Homo sapiens Cytoplasmic tyrosine-protein kinase BMX (BMX) [P51813]

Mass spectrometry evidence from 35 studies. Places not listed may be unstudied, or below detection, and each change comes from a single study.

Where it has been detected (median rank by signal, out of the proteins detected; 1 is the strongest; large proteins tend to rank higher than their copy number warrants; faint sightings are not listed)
- dermal microvascular endothelial cells  rank 450 of 6500 (1 study)
- endothelial cells  rank 660 of 4300 (1 study)
- internal thoracic artery endothelial cells  rank 670 of 3000 (1 study)
- endothelial colony forming cells  rank 1200 of 8300 (1 study)
- aortic endothelial cells  rank 1500 of 6100 (2 studies, 1100 to 1900)
- liver endothelial cells  rank 1800 of 8400 (1 study)
- umbilical vein endothelial cells  rank 1500 of 5600 (4 studies, 1200 to 3200)
- HUVEC  rank 1700 of 6300 (6 studies, 1300 to 6200)
- brain endothelial cells  rank 2200 of 8500 (1 study)
- neutrophils  rank 1400 of 3100 (4 studies, 700 to 2400)
- brain microvascular endothelial cells  rank 2100 of 6500 (2 studies, 1800 to 2400)
- coronary artery endothelial cells  rank 1800 of 4700 (3 studies, 1100 to 2600)
- cardiac endothelial cells  rank 2400 of 8400 (1 study)
- blood neutrophils  rank 1800 of 4000 (7 studies, 1300 to 2600)
- blood outgrowth endothelial cells  rank 2800 of 8300 (1 study)
- melanoma cells  rank 2700 of 7400 (1 study)
- dermal lymphatic endothelial cells  rank 2200 of 4600 (1 study)
- kidney endothelial cells  rank 3000 of 8500 (1 study)
- lung endothelial cells  rank 3000 of 8500 (1 study)
- liver sinusoidal endothelial cells  rank 2800 of 6800 (1 study)
- low-density neutrophils  rank 2300 of 3200 (1 study)
- SK-MEL-2 cells  rank 3700 of 6600 (1 study)
- placenta barrier model  rank 4400 of 7000 (1 study)

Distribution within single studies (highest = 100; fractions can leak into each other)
- SK-MEL-2 cells 100

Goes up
- iPSC-derived endothelial cells (day 21) vs undifferentiated iPSCs, in human iPSC-derived endothelial cells vs human induced pluripotent stem cells: quantified only in iEC (n=3)

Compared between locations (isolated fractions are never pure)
- blood outgrowth endothelial cells vs umbilical vein endothelial cells, both untreated, in Homo sapiens: 2× lower (n=3)
- immortalized HCMEC/D3 cells vs primary HBMVEC, in Homo sapiens: 15× lower (n=3)
- low-density vs normal-density neutrophils, both after surgery, in Homo sapiens: 4.4× lower (n=4)